Tc00.1047053504105.20 – Eukaryotic translation initiation factor 5, putative in Trypanosoma cruzi

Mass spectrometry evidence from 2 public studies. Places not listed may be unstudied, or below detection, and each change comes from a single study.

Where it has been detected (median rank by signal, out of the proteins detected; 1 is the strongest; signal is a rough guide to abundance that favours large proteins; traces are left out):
- amastigotes	rank 1100 of 4700 (1 study)
- epimastigotes	rank 2300 of 7500 (1 study)
- trypomastigotes	rank 1600 of 3400 (1 study)
- cultured cells	rank 1600 of 3200 (1 study)

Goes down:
- metacyclic trypomastigotes vs epimastigotes, in Trypanosoma cruzi Sylvio X10 metacyclic trypomastigotes purified from culture vs Trypanosoma cruzi Sylvio X10 epimastigotes from axenic culture: 2.4x (n=4)
- amastigotes vs epimastigotes, in Trypanosoma cruzi Sylvio X10 amastigotes purified from infected H9-C2 cardiomyocyte cultures vs Trypanosoma cruzi Sylvio X10 epimastigotes from axenic culture: 2.8x (n=4)
- cell-derived trypomastigotes vs epimastigotes, in Trypanosoma cruzi Sylvio X10 cell culture-derived trypomastigotes from infected H9-C2 cardiomyocyte cultures vs Trypanosoma cruzi Sylvio X10 epimastigotes from axenic culture: 2.3x (n=4)